Title: Small molecules in washed red blood cells from healthy adult human twins

Venous blood was drawn from healthy adult twins, both identical and fraternal pairs, who qualified as autologous blood donors. Plasma and the white-cell layer were removed, and the red cells were washed in saline and lysed in water. Small molecules were then extracted and profiled by gas and liquid chromatography coupled to mass spectrometry. Mature red cells lack nuclei and mitochondria, so they rely on glycolysis for energy and on glutathione for protection against oxidation.

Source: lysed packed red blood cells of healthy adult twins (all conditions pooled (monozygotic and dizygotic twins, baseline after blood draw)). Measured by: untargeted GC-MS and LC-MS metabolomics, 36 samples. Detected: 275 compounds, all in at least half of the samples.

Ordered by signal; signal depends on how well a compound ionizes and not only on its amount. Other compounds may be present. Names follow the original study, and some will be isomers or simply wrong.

Phosphate
Lactic acid
Alanine
Cholesterol
Glycine
SM with a 16:0 acyl chain
Leucine
Ornithine
Glucose
Glutamic acid
Valine
Phenylalanine
Serine
Aspartic acid
Stearic acid
Palmitic acid
Creatine
Isoleucine
Glutathione disulfide
Tyrosine
Urea
Tryptophan
Nicotinamide
Lysine
AMP
Threonine
Linoleic acid
Uric acid
CAR 2:0
SM 18:1;O2/18:0
Asparagine
1,5-Anhydroglucitol
FA 22:4
myo-Inositol
Methionine
LPC 16:0
2-Aminobutyric acid
Arachidonic acid
Betaine
Maltose
Tryptophan betaine
Glutathione
Heme
Oleic acid
Fructose
Glutamine
Choline
Arginine
Hexose bisphosphate
Gulonolactone
Dihydroxyacetone phosphate; found in 34 of 36
Ethanolamine
Carnitine
Creatinine
Stachydrine
Palmitoleic acid
2-Hydroxybutyric acid
CAR 3:0
2,3-Diphosphoglyceric acid
Malic acid
N-Acetylmethionine
Hypoxanthine
Pentulose phosphate
Glycerol 3-phosphate
LPE 20:4 (tentative)
Phenylalanylglutamic acid
Pyruvic acid; found in 35 of 36
Mannose
Deoxycarnitine
3-Phosphoglyceric acid
3-Hydroxybutyric acid
Spermidine
3-Dehydrocarnitine (tentative)
Methylphosphate
IMP
Ophthalmic acid
LPS 18:0 (tentative)
Pyroglutamic acid
N-Acetylmannosamine
FA 17:0
Succinylcarnitine
Glyceric acid
beta-Alanine
Inosine
Cysteinylglycine
Threonic acid
Sarcosine
Hypotaurine
Uridine
Sorbitol
cis-Vaccenic acid
Iminodiacetic acid
Fumaric acid
Citrulline
2-Hydroxyisovaleric acid
FA 18:3
Histidine
DHA
LPE 18:1
Pyrophosphate; found in 24 of 36
Caffeine; found in 33 of 36
LPC 16:0 (tentative)
FA 22:5
Proline
Pro-Glu
LPE 18:0
N-Acetylglycine; found in 35 of 36
ADMA or SDMA
Mannitol
LPE 16:0
Ribose 5-phosphate; found in 34 of 36
LPE 18:2 (tentative)
13-HODE or 9-HODE
7beta-Hydroxycholesterol
Pyroglutamine (tentative)
LPE P-18:0 (tentative)
Phosphoenolpyruvic acid; found in 35 of 36
2-Hydroxyglutaric acid
Erythritol
FA 20:3
Theobromine; found in 28 of 36
FA 17:1
LPC 18:0; found in 35 of 36
LPE 22:6 (tentative)
Erythronic acid (tentative)
Allantoin
Threonylleucine
Ribulose
p-Cresol sulfate
Valylglutamic acid
Cholestanol; found in 35 of 36
Mannose 6-phosphate; found in 35 of 36
Maltotriose
Citric acid
FA 20:1
DHEA sulfate
Valylaspartic acid
LPI 18:0
GMP
Pipecolic acid
FA 20:2
Lathosterol; found in 28 of 36
CAR 16:0; found in 35 of 36
7alpha-Hydroxycholesterol
Glucose 6-phosphate; found in 26 of 36
Glycerol 2-phosphate
Arabonic acid
Ergothioneine
N-Acetylneuraminic acid; found in 33 of 36
Kynurenine
LPE P-16:0 (tentative)
Taurine; found in 34 of 36
Alanylleucine; found in 30 of 36
LPC 20:4 (tentative); found in 35 of 36
EPA; found in 35 of 36
gamma-Glutamylthreonine (tentative); found in 35 of 36
Isobutyrylcarnitine
Guanine; found in 33 of 36
Leucylthreonine
Phenylalanylaspartic acid
Valylleucine
Maltotetraose
Pentadecanoic acid; found in 21 of 36
Glycylleucine
N6-Acetyllysine
Pseudouridine
Xylonic acid; found in 34 of 36
1,6-Anhydroglucose; found in 22 of 36
Leucylalanine; found in 27 of 36
Alanylglutamic acid
ADP
Hippuric acid
LPC 18:1 (tentative); found in 23 of 36
S-Methylglutathione
CAR 5:0; found in 33 of 36
LPE 18:1 (tentative)
Glycerophosphocholine; found in 32 of 36
CAR 18:1; found in 27 of 36
LPI 20:4 (tentative)
S-Methylcysteine; found in 34 of 36
gamma-Glutamylvaline; found in 33 of 36
3-(4-Hydroxyphenyl)lactic acid
Indoxyl sulfate
Serylleucine; found in 33 of 36
Cer 18:1;O2/16:0; found in 28 of 36
LPC 18:2 (tentative); found in 26 of 36
gamma-Glutamylleucine; found in 34 of 36
Threitol; found in 31 of 36
Phenol sulfate
Phosphocholine
LPE P-18:1 (tentative); found in 35 of 36
trans-4-Hydroxyproline; found in 35 of 36
Androsterone sulfate; found in 35 of 36
Spermine; found in 20 of 36
Isoleucylglycine
Alanylvaline; found in 30 of 36
Isovalerylcarnitine; found in 35 of 36
gamma-Glutamylglutamic acid
scyllo-Inositol; found in 30 of 36
Phenylacetylglutamine
Nonadecanoic acid
6-Phosphogluconic acid; found in 24 of 36
2-Aminooctanoic acid; found in 32 of 36
FA 10:0
Xylose; found in 20 of 36
Histidylphenylalanine; found in 30 of 36
Orotic acid; found in 26 of 36
Nonanoic acid
Arabitol
C-Glycosyltryptophan (tentative)
4-Methyl-2-oxopentanoic acid
alpha-Tocopherol; found in 29 of 36
Serylphenylalanine; found in 33 of 36
N-Acetylmethionine sulfoxide
N-delta-Acetylornithine (tentative); found in 24 of 36
S-Lactoylglutathione; found in 30 of 36
Cyclo(leucyl-alanine); found in 25 of 36
GDP-fucose
Catechol sulfate
LPE 16:0 (tentative); found in 34 of 36
Histidylisoleucine
Phenylalanylleucine; found in 30 of 36
Hydroxybutyrylcarnitine (tentative); found in 34 of 36
Xanthine; found in 35 of 36
Glycochenodeoxycholic acid; found in 35 of 36
Leucylglutamic acid; found in 32 of 36
Valylalanine
LPC 18:2; found in 20 of 36
Alanylisoleucine
N-Acetylalanine
FA 14:1; found in 26 of 36
7-Ketocholesterol; found in 30 of 36
Gluconic acid; found in 20 of 36
N-Methylproline; found in 22 of 36
Mead acid; found in 33 of 36
3-Methyl-2-oxopentanoic acid
Quinic acid; found in 26 of 36
S-Adenosylhomocysteine
Asparagylvaline; found in 34 of 36
Glycodeoxycholic acid; found in 26 of 36
Valylhistidine
2-Oxoglutaric acid; found in 26 of 36
Adenosine
3-Methylhistidine; found in 28 of 36
Indoleacrylic acid; found in 27 of 36
Valylglycine
Serylvaline; found in 35 of 36
Isoleucylglutamic acid; found in 30 of 36
Valylvaline; found in 35 of 36
Threonylphenylalanine; found in 30 of 36
Threonylvaline; found in 32 of 36
Epiandrosterone sulfate; found in 27 of 36
3-Methyl-2-oxobutanoic acid; found in 32 of 36
Leucylaspartic acid; found in 32 of 36
Isoleucylserine; found in 29 of 36
Gly-Glu; found in 21 of 36
Pregnane steroid monosulfate (tentative); found in 27 of 36
Lysylvaline; found in 20 of 36
4-Androsten-3beta,17beta-diol disulfate (tentative); found in 29 of 36
Leu-Ser; found in 28 of 36
FA 6:0; found in 20 of 36
Biliverdin; found in 23 of 36
Tyrosylglutamic acid; found in 19 of 36
FAD; found in 28 of 36
Valylthreonine; found in 27 of 36
Leucylglycine; found in 27 of 36
Isoleucylhistidine; found in 20 of 36
Pantothenic acid; found in 23 of 36
Paraxanthine; found in 18 of 36
Tetradecanedioic acid; found in 24 of 36
Asparagylleucine; found in 18 of 36
Leucylleucine; found in 18 of 36
4-Hydroxyphenylpyruvic acid; found in 24 of 36
Prolylthreonine; found in 20 of 36
Isoleucylaspartic acid; found in 18 of 36

Inorganic phosphate and lactic acid, the end product of red-cell glycolysis, lead the list, followed by free amino acids such as alanine, glycine and leucine. Membrane lipids, including cholesterol and a 16:0 sphingomyelin, also rank high. Glutathione disulfide ranks above reduced glutathione, which may partly reflect oxidation during sample handling, and signal strength differs between compounds and between the two instrument platforms, so rank is only a rough guide to amount.